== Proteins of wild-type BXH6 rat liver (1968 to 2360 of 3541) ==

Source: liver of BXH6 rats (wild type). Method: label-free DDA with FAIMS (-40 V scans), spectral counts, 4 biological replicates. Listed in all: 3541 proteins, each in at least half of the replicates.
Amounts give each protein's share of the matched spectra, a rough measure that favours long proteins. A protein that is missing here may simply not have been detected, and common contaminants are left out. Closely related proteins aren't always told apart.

• Lancl2 LanC like glutathione S-transferase 2  0.015%
• Pdcd6 Programmed cell death protein 6  0.015%
• Rps12l11 40S ribosomal protein S12  0.015%
• Lgals2 Galectin-2  0.015%
• Aasdhppt L-aminoadipate-semialdehyde dehydrogenase-phosphopantetheinyl transferase  0.015%
• Prdx4 Peroxiredoxin-4  0.015%
• Nudt8 Nudix hydrolase 8  0.015%
• Plcg1 1-phosphatidylinositol 4,5-bisphosphate phosphodiesterase gamma-1  0.015%
• Ablim1 Actin-binding LIM protein 1  0.015%
• Ppp5c Serine/threonine-protein phosphatase 5  0.015%
• Rtp4 Receptor (chemosensory) transporter protein 4  0.015%
• Nudcd1 NudC domain-containing protein 1  0.015%
• Rad50 DNA repair protein RAD50  0.015%
• Psmd8 26S proteasome non-ATPase regulatory subunit 8  0.015%
• Ubqln1 Ubiquilin-1  0.015%
• Dnajc7 DnaJ homolog subfamily C member 7  0.015%
• Abcb1a P-type phospholipid transporter  0.015%
• Tor1aip1 Torsin-1A-interacting protein 1  0.015%
• Epb41l1 Band 4.1-like protein 1  0.015%
• Mrpl41 Large ribosomal subunit protein mL41  0.015%
• C5 Complement C5  0.015%
• Trim26 Tripartite motif-containing protein 26  0.015%
• Dync1i2 Cytoplasmic dynein 1 intermediate chain 2  0.015%
• Lrrc40 Leucine rich repeat containing 40  0.015%
• rCG_51587 Carboxylic ester hydrolase  0.015%
• Gtf2i General transcription factor II-I  0.015%
• Palmd Palmdelphin  0.015%
• Aifm2 Ferroptosis suppressor protein 1  0.015%
• Galm Galactose mutarotase  0.015%
• Commd10 COMM domain containing 10  0.015%
• Amy1 Alpha-amylase  0.015%
• Nagk N-acetyl-D-glucosamine kinase  0.015%
• Scfd2 Sec1 family domain containing 2  0.015%
• Adh5 Alcohol dehydrogenase class-3  0.015%
• Naa50 N-alpha-acetyltransferase 50  0.015%
• Lyve1 Lymphatic vessel endothelial hyaluronan receptor 1  0.015%
• LOC120094610 Derlin  0.015%
• Vav2 Vav guanine nucleotide exchange factor 2  0.015%
• Scarb1 Scavenger receptor class B member 1  0.015%
• Crkl Crk-like protein  0.015%
• Birc6 Dual E2 ubiquitin-conjugating enzyme/E3 ubiquitin-protein ligase BIRC6  0.015%
• Mrps7 Small ribosomal subunit protein uS7m  0.015%
• Tmem205 Transmembrane protein 205  0.015%
• Ndufa6 NADH dehydrogenase [ubiquinone] 1 alpha subcomplex subunit 6  0.015%
• Dpp7 Dipeptidyl peptidase 2  0.015%
• Hnrnpul1 Heterogeneous nuclear ribonucleoprotein U-like 1  0.015%
• Eefsec Selenocysteine-specific elongation factor  0.015%
• Ccs Copper chaperone for superoxide dismutase  0.015%
• rCG_20240 RCG20240, isoform CRA_a  0.015%
• Lgmn Legumain  0.015%
• Syap1 Synapse-associated protein 1  0.015%
• Dohh Deoxyhypusine hydroxylase  0.015%
• Prxl2b Prostamide/prostaglandin F synthase  0.015%
• Gpam Glycerol-3-phosphate acyltransferase 1, mitochondrial  0.015%
• Arhgap35 Rho GTPase-activating protein 35  0.015%, seen in 3 of 4
• Evi5 Ecotropic viral integration site 5  0.013%
• Ccz1 CCZ1 homolog, vacuolar protein trafficking and biogenesis associated  0.013%
• Als2 Alsin  0.013%
• Rap1gds1 Rap1 GTPase-GDP dissociation stimulator 1  0.013%
• Dnaja2 DnaJ homolog subfamily A member 2  0.013%
• Cdkn2aip CDKN2A-interacting protein  0.013%
• Mpp1 55 kDa erythrocyte membrane protein  0.013%
• Cox6c2 Cytochrome c oxidase subunit 6C-2  0.013%
• Snx9 Sorting nexin 9  0.013%
• Cog3 Conserved oligomeric Golgi complex subunit 3  0.013%
• Tm9sf3 Transmembrane 9 superfamily member  0.013%
• Rab9a Ras-related protein Rab-9A  0.013%
• Ca5a Carbonic anhydrase 5A, mitochondrial  0.013%
• Echdc1 Ethylmalonyl-CoA decarboxylase  0.013%
• Reep3 Receptor accessory protein 3  0.013%, seen in 3 of 4
• Casp6 Caspase-6  0.013%
• Vps11 Vacuolar protein sorting-associated protein 11 homolog  0.013%
• Dsc2 Desmocollin 2  0.013%
• Cnpy4 Canopy 4 homolog (Zebrafish)  0.013%
• Col6a5 Collagen alpha-5(VI) chain  0.013%
• Ranbp3 Ran-binding protein 3  0.013%
• Rpl35 Large ribosomal subunit protein uL29  0.013%
• Fam114a1 Family with sequence similarity 114, member A1  0.013%
• Siae Sialate O-acetylesterase  0.013%
• Vps4b Vacuolar protein sorting 4 homolog B  0.013%
• Sec61b Protein transport protein Sec61 subunit beta  0.013%
• Jak1 Tyrosine-protein kinase  0.013%
• Igh-1a Ig gamma-2B chain C region  0.013%
• Polr2b DNA-directed RNA polymerase subunit beta  0.013%
• Dag1 Dystroglycan 1  0.013%
• Casp3 Caspase-3  0.013%
• Smu1 WD40 repeat-containing protein SMU1  0.013%
• Akap9 A-kinase anchoring protein 9  0.013%
• Abhd16a Phosphatidylserine lipase ABHD16A  0.013%
• Cars2 cysteine--tRNA ligase  0.013%
• Cotl1 Coactosin-like protein  0.013%
• Ctsb Cathepsin B  0.013%
• Psmd4 26S proteasome non-ATPase regulatory subunit 4  0.013%
• Bola2l2 BolA-like protein 2  0.013%
• Uba7 Ubiquitin-like modifier activating enzyme 7  0.013%
• Snx4 Sorting nexin-4  0.013%
• Ugt1a7 UDP-glucuronosyltransferase 1A7  0.013%
• Inpp1 inositol-1,4-bisphosphate 1-phosphatase  0.013%
• Eif1ax Eukaryotic translation initiation factor 4C  0.013%
• Fam107b Protein FAM107B  0.013%
• Ecsit Evolutionarily conserved signaling intermediate in Toll pathway, mitochondrial  0.013%
• Tmt1a Thiol methyltransferase 1A  0.013%
• Rab1A Ras-related protein Rab-1A  0.013%
• Eps8l2_predicted Epidermal growth factor receptor kinase substrate 8-like protein 2  0.013%
• Snu13 NHP2-like protein 1  0.013%
• Gpx4 Phospholipid hydroperoxide glutathione peroxidase  0.013%
• Hsd17b13 17-beta-hydroxysteroid dehydrogenase 13  0.013%
• Naxe NAD(P)H-hydrate epimerase  0.013%
• Atp7b Copper-transporting ATPase 2  0.013%
• Sephs1 Selenide, water dikinase 1  0.013%
• Rdh16 Retinol dehydrogenase 16  0.013%
• Actl6a Actin-like protein 6A  0.013%
• Tmed4 Transmembrane emp24 protein transport domain containing 4 (Predicted), isoform CRA_b  0.013%
• Srrm2 Serine/arginine repetitive matrix 2  0.013%
• Edc4 Enhancer of mRNA-decapping protein 4  0.013%
• Pef1 Peflin  0.013%
• Vps33a Vacuolar protein sorting-associated protein 33A  0.013%
• Dpagt1 UDP-N-acetylglucosamine--dolichyl-phosphate N-acetylglucosaminephosphotransferase  0.013%
• Pcbd1 Pterin-4-alpha-carbinolamine dehydratase  0.013%
• Pign GPI ethanolamine phosphate transferase 1  0.013%
• Dhx58 RNA helicase  0.013%
• Lamtor4 Ragulator complex protein LAMTOR4  0.013%
• Mrpl24 Large ribosomal subunit protein uL24m  0.013%
• Sf3a2 Splicing factor 3A subunit 2  0.013%
• Tex264 Testis expressed 264  0.013%
• Mrpl49 Large ribosomal subunit protein mL49  0.013%
• Anp32a Acidic leucine-rich nuclear phosphoprotein 32 family member A  0.013%
• Tpd52 Tumor protein D52  0.013%
• Coq7 NADPH-dependent 3-demethoxyubiquinone 3-hydroxylase, mitochondrial  0.013%
• Usp19 Ubiquitin carboxyl-terminal hydrolase 19  0.013%
• Ankhd1 K Homology domain-containing protein  0.013%
• Arf4 ADP-ribosylation factor 4  0.013%
• Inmt Similar to indolethylamine N-methyltransferase, isoform CRA_a  0.013%
• Cab39 Calcium binding protein 39  0.013%
• Apoa5 Apolipoprotein A-V  0.013%
• Nt5c3a 5'-nucleotidase  0.013%
• Manba Beta-mannosidase  0.013%
• Gfer FAD-linked sulfhydryl oxidase ALR  0.013%
• Ric8a Chaperone Ric-8A  0.013%
• Glrx Glutaredoxin-1  0.013%
• Idnk Probable gluconokinase  0.013%
• Rpl36 Large ribosomal subunit protein eL36  0.013%
• Tpm2 Tropomyosin beta chain  0.013%
• Uqcrq Cytochrome b-c1 complex subunit 8  0.013%
• Mcee Methylmalonyl CoA epimerase  0.013%
• Tfam Transcription factor A, mitochondrial  0.013%
• Gtpbp1 GTP-binding protein 1  0.013%
• Tp53rka non-specific serine/threonine protein kinase  0.013%
• Dnajb4 DnaJ (Hsp40) homolog, subfamily B, member 4  0.013%
• Sigirr Single Ig IL-1-related receptor  0.013%
• Col1a2 Collagen alpha-2(I) chain  0.013%
• Hnrnpf Heterogeneous nuclear ribonucleoprotein F  0.013%
• Rusf1 RUS family member 1  0.013%
• Oxnad1 Oxidoreductase NAD-binding domain-containing protein 1  0.013%
• Pctp Phosphatidylcholine transfer protein  0.013%
• Tha1 Threonine aldolase 1  0.013%
• Mrpl22 Large ribosomal subunit protein uL22m  0.013%
• Lpcat3 Lysophospholipid acyltransferase 5  0.013%
• Usp16 Ubiquitin carboxyl-terminal hydrolase 16  0.013%
• Bco2 Carotenoid-cleaving dioxygenase, mitochondrial  0.013%
• Npl N-acetylneuraminate lyase  0.013%
• Fn3krp protein-ribulosamine 3-kinase  0.013%
• Vamp7 Vesicle-associated membrane protein 7  0.013%
• Pigs GPI-anchor transamidase component PIGS  0.013%
• Ndufaf7 Protein arginine methyltransferase NDUFAF7, mitochondrial  0.013%
• Pdk1 [Pyruvate dehydrogenase (acetyl-transferring)] kinase isozyme 1, mitochondrial  0.013%
• Prpsap1 Phosphoribosyl pyrophosphate synthase-associated protein 1  0.013%
• Kpna6 Importin subunit alpha  0.013%
• Hmox2 Heme oxygenase 2  0.013%
• Copz1 Coatomer subunit zeta  0.013%
• Gtpbp6 Putative GTP-binding protein 6  0.013%
• Hm13 MCTS family member 2  0.013%
• Fndc3a Fibronectin type III domain containing 3a  0.013%
• Ppox Amine oxidase  0.013%
• Rbks Ribokinase  0.013%
• Plbd2 Putative phospholipase B-like 2  0.013%
• Tmlhe Trimethyllysine dioxygenase, mitochondrial  0.013%
• Tmtc3 Protein O-mannosyl-transferase TMTC3  0.013%
• Psmd14 Proteasome (Prosome, macropain) 26S subunit, non-ATPase, 14  0.013%
• Dnajb2 DnaJ heat shock protein family (Hsp40) member B2  0.013%
• Isca2 Iron-sulfur cluster assembly 2 homolog, mitochondrial  0.013%
• Trnt1 CCA tRNA nucleotidyltransferase 1, mitochondrial  0.013%
• Ube2z Ubiquitin-conjugating enzyme E2 Z  0.013%
• Dhrs11 Dehydrogenase/reductase SDR family member 11  0.013%
• Ust4r Integral membrane transport protein UST4r  0.013%
• Fkbp3 peptidylprolyl isomerase  0.013%
• Ces2g Carboxylic ester hydrolase  0.013%
• Trappc11 Trafficking protein particle complex subunit 11  0.012%
• Sec24b SEC24 homolog B, COPII coat complex component  0.012%
• Ptprc Receptor-type tyrosine-protein phosphatase C  0.012%, seen in 3 of 4
• Nup160 Nucleoporin 160  0.012%
• Rap1b Ras-related protein Rap-1b  0.012%
• Q5U2Q3 Ester hydrolase C11orf54 homolog  0.012%
• Q642A4 UPF0598 protein C8orf82 homolog  0.012%
• Pelo Protein pelota homolog  0.012%
• Cert1 Ceramide transfer protein  0.012%
• Abi1 Abl interactor 1  0.012%
• Ugt1a6 UDP-glucuronosyltransferase 1A6  0.012%
• Pank1 pantothenate kinase  0.012%, seen in 3 of 4
• Serpinf2 Serpin family F member 2  0.012%
• Dusp3 Dual specificity protein phosphatase  0.012%
• Lamp1 Lysosome-associated membrane glycoprotein 1  0.012%
• Gstt1 Glutathione S-transferase theta-1  0.012%
• Tbcb Tubulin-folding cofactor B  0.012%
• Csnk2b Casein kinase II subunit beta  0.012%
• Tram1 Translocating chain-associated membrane protein 1  0.012%
• Csnk1d Casein kinase I isoform delta  0.012%
• Fscn1 Fascin  0.012%
• Hint1 Adenosine 5'-monophosphoramidase HINT1  0.012%
• Fam120b Family with sequence similarity 120 member B  0.012%
• Tatdn1 Deoxyribonuclease TATDN1  0.012%
• Pex11b Peroxisomal biogenesis factor 11 beta  0.012%
• Grb2 Growth factor receptor-bound protein 2  0.012%
• Nras GTPase NRas  0.012%
• Paqr9 Progestin and adipoQ receptor family member 9  0.012%
• Pcmt1 Protein-L-isoaspartate(D-aspartate) O-methyltransferase  0.012%
• Nolc1 Nucleolar and coiled-body phosphoprotein 1  0.012%
• Ceacam1 Cell adhesion molecule CEACAM1  0.012%
• Ddi2 DNA damage inducible 1 homolog 2  0.012%
• Cdo1 Cysteine dioxygenase type 1  0.012%
• Mat2a S-adenosylmethionine synthase isoform type-2  0.012%
• Adrm1 Proteasomal ubiquitin receptor ADRM1  0.012%
• Gpt2 alanine transaminase  0.012%
• Phf5a PHD finger-like domain-containing protein 5A  0.012%
• Sbds Ribosome maturation protein SBDS  0.012%
• Rsu1 Ras suppressor protein 1  0.012%
• Mtss1 MTSS I-BAR domain containing 1  0.012%
• Selenoo Selenoprotein O  0.012%
• Mapk14 Mitogen-activated protein kinase 14  0.012%
• Fbl rRNA 2'-O-methyltransferase fibrillarin  0.012%
• Rpl21l2 60S ribosomal protein L21  0.012%
• Kpna4 Karyopherin subunit alpha 4  0.012%
• Lman2l Lectin, mannose-binding 2-like  0.012%
• Washc2 WASH complex subunit 2  0.012%
• Osgep tRNA N6-adenosine threonylcarbamoyltransferase  0.012%
• Maip1 m-AAA protease-interacting protein 1, mitochondrial  0.012%
• Nubp1 Cytosolic Fe-S cluster assembly factor NUBP1  0.012%, seen in 3 of 4
• Tmx1 Thioredoxin-related transmembrane protein 1  0.012%
• Phkb Phosphorylase b kinase regulatory subunit  0.012%
• Sbf1 SET binding factor 1  0.012%
• Ndufa7 NADH dehydrogenase [ubiquinone] 1 alpha subcomplex subunit 7  0.012%
• Prpf31 U4/U6 small nuclear ribonucleoprotein Prp31  0.012%
• Nars2 Asparaginyl-tRNA synthetase  0.012%
• Babam2 BRISC and BRCA1-A complex member 2  0.012%
• Atp6v1f V-type proton ATPase subunit F  0.012%
• Vkorc1l1 Vitamin K epoxide reductase complex subunit 1-like protein 1  0.012%
• Esrp2 Epithelial splicing regulatory protein 2  0.012%
• Slc3a2 Amino acid transporter heavy chain SLC3A2  0.012%
• Snrnp70 U1 small nuclear ribonucleoprotein 70 kDa  0.012%
• Mtfr1l Mitochondrial fission regulator 1-like  0.012%
• Prkca Protein kinase C alpha type  0.012%
• Slc29a1 Equilibrative nucleoside transporter 1  0.012%
• U2af2 Splicing factor U2AF subunit  0.012%
• Abhd6 Monoacylglycerol lipase ABHD6  0.012%
• Gfm2 Ribosome-releasing factor 2, mitochondrial  0.012%
• Hdgfl2 Hepatoma-derived growth factor-related protein 2  0.012%
• Ythdf3 YTH domain-containing family protein  0.012%
• Lig3 DNA ligase  0.012%
• Akr1c1 Aldo-keto reductase family 1, member C1  0.012%
• Cpsf3 Cleavage and polyadenylation specific factor 3  0.012%
• Rnase4 Ribonuclease 4  0.012%
• Igbp1 Immunoglobulin-binding protein 1  0.012%, seen in 3 of 4
• Pabpn1 Polyadenylate-binding protein 2  0.012%
• Mrps11 Mitochondrial ribosomal protein S11  0.012%, seen in 3 of 4
• Nup54 Nuclear pore complex protein Nup54  0.012%
• Lsr Lipolysis-stimulated lipoprotein receptor  0.012%
• Epb41l5 Band 4.1-like protein 5  0.012%
• Cops8 COP9 signalosome complex subunit 8  0.012%
• Asgr2 Asialoglycoprotein receptor 2  0.012%
• Atp5mk ATP synthase F(0) complex subunit k, mitochondrial  0.012%
• Ctsc Dipeptidyl peptidase 1  0.012%, seen in 3 of 4
• Mrps5 Small ribosomal subunit protein uS5m  0.012%
• Cpped1 Serine/threonine-protein phosphatase CPPED1  0.012%
• Prps1 Ribose-phosphate pyrophosphokinase 1  0.012%
• Pspc1 Paraspeckle component 1  0.012%
• Tcea1 Transcription elongation factor A protein 1  0.012%
• Rtca RNA 3'-terminal phosphate cyclase  0.012%
• Nup62 Nuclear pore glycoprotein p62  0.012%
• Alox15 Polyunsaturated fatty acid lipoxygenase ALOX15  0.012%
• Psmf1 Proteasome inhibitor PI31 subunit  0.012%
• Tbcc Tubulin-specific chaperone C  0.012%
• Dbi Acyl-CoA-binding protein  0.012%
• Tradd Tumor necrosis factor receptor type 1-associated DEATH domain protein  0.012%
• Slc27a1 Long-chain fatty acid transport protein 1  0.012%
• Ggcx Vitamin K-dependent gamma-carboxylase  0.012%
• Ssu72 RNA polymerase II subunit A C-terminal domain phosphatase SSU72  0.012%, seen in 3 of 4
• Pakap Paralemmin A kinase anchor protein  0.012%, seen in 3 of 4
• Mpeg1 Macrophage-expressed gene 1 protein  0.012%, seen in 3 of 4
• Ddx19b RNA helicase  0.012%
• G6pc1 Glucose-6-phosphatase catalytic subunit 1  0.012%
• Sec62 Translocation protein SEC62  0.012%
• Apoo MICOS complex subunit  0.012%
• Mtus1 Microtubule-associated tumor suppressor 1 homolog  0.01%
• Dpy19l1 Protein C-mannosyl-transferase DPY19L1  0.01%
• Sub1 Activated RNA polymerase II transcriptional coactivator p15  0.01%
• Nr3c1 Glucocorticoid receptor  0.01%
• Cox5a Cytochrome c oxidase subunit 5A, mitochondrial  0.01%
• Dhfr Dihydrofolate reductase  0.01%
• Pik3cb Phosphatidylinositol 4,5-bisphosphate 3-kinase catalytic subunit beta isoform  0.01%
• Tm9sf2 Transmembrane 9 superfamily member 2  0.01%
• Sccpdh Saccharopine dehydrogenase-like oxidoreductase  0.01%
• Srd5a1 3-oxo-5-alpha-steroid 4-dehydrogenase 1  0.01%
• Cd82 CD82 antigen  0.01%
• Uqcrh Cytochrome b-c1 complex subunit 6, mitochondrial  0.01%
• Arl2 ADP-ribosylation factor-like protein 2  0.01%
• Atg7 Ubiquitin-like modifier-activating enzyme ATG7  0.01%
• Tcirg1 V-type proton ATPase subunit a  0.01%
• Copz2 Coatomer subunit zeta  0.01%
• Pik3r4 Phosphoinositide 3-kinase regulatory subunit 4  0.01%
• Ubxn4 UBX domain-containing protein 4  0.01%
• Fam136a Protein FAM136A  0.01%
• Impa1 Inositol monophosphatase 1  0.01%
• Ago1 Protein argonaute-1  0.01%
• TAP2C Antigen peptide transporter 2  0.01%
• Sumf2 Inactive C-alpha-formylglycine-generating enzyme 2  0.01%
• Hnrnph3 Heterogeneous nuclear ribonucleoprotein H3  0.01%
• Rps25 Small ribosomal subunit protein eS25  0.01%
• Cask Peripheral plasma membrane protein CASK  0.01%
• Fnta Protein farnesyltransferase/geranylgeranyltransferase type-1 subunit alpha  0.01%
• rCG_36369 RCG36369, isoform CRA_b  0.01%
• Rabggtb Geranylgeranyl transferase type-2 subunit beta  0.01%, seen in 3 of 4
• Dpysl3 Dihydropyrimidinase-related protein 3  0.01%
• Tpm4 Tropomyosin alpha-4 chain  0.01%
• Stxbp2 Syntaxin-binding protein 2  0.01%
• Snrnp40 U5 small nuclear ribonucleoprotein 40 kDa protein  0.01%
• Scyl1 N-terminal kinase-like protein  0.01%
• Clta Clathrin light chain A  0.01%
• Mydgf Myeloid-derived growth factor  0.01%
• Fahd1 Oxaloacetate tautomerase FAHD1, mitochondrial  0.01%
• Ufsp2 Ufm1-specific protease 2  0.01%
• Azgp1 Zinc-alpha-2-glycoprotein  0.01%
• Tm9sf4 Transmembrane 9 superfamily member 4  0.01%
• Dad1 Dolichyl-diphosphooligosaccharide--protein glycosyltransferase subunit DAD1  0.01%
• Necap2 Adaptin ear-binding coat-associated protein 2  0.01%
• Lmf2 Lipase maturation factor 2  0.01%
• Ik Protein Red  0.01%
• ENSRNOG00000062895 Purine rich element binding protein B  0.01%
• Fabp3 Fatty acid-binding protein, heart  0.01%
• Gipc1 PDZ domain-containing protein GIPC1  0.01%
• Hmbs Porphobilinogen deaminase  0.01%, seen in 3 of 4
• Lgalsl Galectin  0.01%
• Pdcd11 Protein RRP5 homolog  0.01%
• ifitm3 Interferon-induced transmembrane protein 3  0.01%, seen in 3 of 4
• Ube4b Ubiquitin conjugation factor E4  0.01%
• Ifih1 Interferon-induced helicase C domain-containing protein 1  0.01%
• Bsg Basigin  0.01%
• Dcn Decorin  0.01%
• Stam RCG55706  0.01%
• Serpina6 Corticosteroid-binding globulin  0.01%
• Eif4h Eukaryotic translation initiation factor 4H  0.01%
• Gsta5 Glutathione S-transferase alpha-5  0.01%
• Commd5 COMM domain-containing protein 5  0.01%
• Adprs ADP-ribosylhydrolase ARH3  0.01%
• Cbx3 Chromobox 3  0.01%
• Gid8 BWK-1  0.01%
• Pdxk Pyridoxal kinase  0.01%
• Fam210a Protein FAM210A  0.01%
• Rbbp7 Histone-binding protein RBBP7  0.01%
• Ergic3 Endoplasmic reticulum-Golgi intermediate compartment protein  0.01%
• Eepd1 Endonuclease/exonuclease/phosphatase family domain-containing protein 1  0.01%
• Hebp1 Heme-binding protein 1  0.01%
• Ciapin1 Anamorsin  0.01%
• Dpep1 Dipeptidase 1  0.01%
• Arl3 ADP-ribosylation factor-like protein 3  0.01%
• Minpp1 Multiple inositol polyphosphate phosphatase 1  0.01%
• AABR07005588.1 THUMP domain containing 1  0.01%
• Slco1a1 Solute carrier organic anion transporter family member 1A1  0.01%
• Stx7 Syntaxin-7  0.01%
• Ubl4a Ubiquitin-like protein 4A  0.01%
• Stx18 Syntaxin-18  0.01%
• Mrpl16 Large ribosomal subunit protein uL16m  0.01%
• Arfgap1 ADP-ribosylation factor GTPase-activating protein 1  0.01%
• Cog4 Conserved oligomeric Golgi complex subunit 4  0.01%
• Syncrip Heterogeneous nuclear ribonucleoprotein Q  0.01%
• Pmm2 Phosphomannomutase  0.01%
• Rpl17 Large ribosomal subunit protein uL22  0.01%
• Lypla2 Acyl-protein thioesterase 2  0.01%
• Acy3 N-acyl-aromatic-L-amino acid amidohydrolase (carboxylate-forming)  0.01%
• Txlna Taxilin alpha  0.01%, seen in 3 of 4
• Bcam Basal cell adhesion molecule  0.01%
• Prune1 Exopolyphosphatase PRUNE1  0.01%
• rCG_63207 Large ribosomal subunit protein eL22  0.01%
• Reep6 Receptor expression-enhancing protein 6  0.01%
• Ppp1ca Serine/threonine-protein phosphatase PP1-alpha catalytic subunit  0.01%
• Letmd1 LETM1 domain containing 1  0.01%
• Tsn Translin  0.01%
• Zzef1 Zinc finger ZZ-type and EF-hand domain containing 1  0.01%
• Sun2 Similar to SUN2 (Predicted), isoform CRA_a  0.01%
• Mt-nd5 NADH-ubiquinone oxidoreductase chain 5  0.01%
• Atp6v0a1 V-type proton ATPase 116 kDa subunit a 1  0.01%
• Mapk9 Mitogen-activated protein kinase 9  0.01%
• C2 Complement C2  0.01%
• Trappc3 Trafficking protein particle complex subunit 3  0.01%